# Bacillus subtilis lutA, Lactate utilization protein A

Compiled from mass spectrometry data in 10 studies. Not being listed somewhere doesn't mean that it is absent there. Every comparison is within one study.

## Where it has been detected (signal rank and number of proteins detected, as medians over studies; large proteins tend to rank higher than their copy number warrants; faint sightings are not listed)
  cultured cells | rank 340 of 1700 (7 studies, 200 to 570)
  spores | rank 840 of 1800 (1 study)
  spores and germinating cells | rank 1000 of 1500 (1 study)
  pellicle biofilm | rank 1400 of 2500 (1 study)

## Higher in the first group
  Bacillus subtilis PY79 wild-type cells | 3% ethanol (60 min) vs untreated | 2.2x (n=3)
  Bacillus subtilis PY79 cells with clean deletion of rsbRA-rsbS and all other stressosome components | 3% ethanol (60 min) vs untreated, in stressosome deletion strain | 2.3x (n=3)
  Bacillus subtilis PY79 cells with stop codons in rsbRA and rsbS and deletion of other stressosome components | 3% ethanol (60 min) vs untreated, in rsbRA/rsbS stop-codon strain | 2.1x (n=3)
  Bacillus subtilis cultures grown in LB medium at 37 °C | 60 min at 54 °C vs before heat shock, wild type | 2.3x (n=3)
  Bacillus subtilis cultures grown in LB medium at 37 °C | 60 min at 54 °C vs before heat shock, ymcA deletion | 1.9x (n=3)

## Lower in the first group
  Bacillus subtilis 168 cells grown in LB | ymcA deletion vs wild type, late exponential phase | 2.7x (n=4)
  Bacillus subtilis 168 cells grown in LB | ymcA deletion vs (p)ppGpp0 parent, late exponential phase | 3.5x (n=4)
  pellicle biofilm of Bacillus subtilis NCIB 3610 | 20 h vs 8 h of biofilm growth | quantified only in 8 h (n=3)
  pellicle biofilm of Bacillus subtilis NCIB 3610 | 32 h vs 8 h of biofilm growth | 15x (n=3)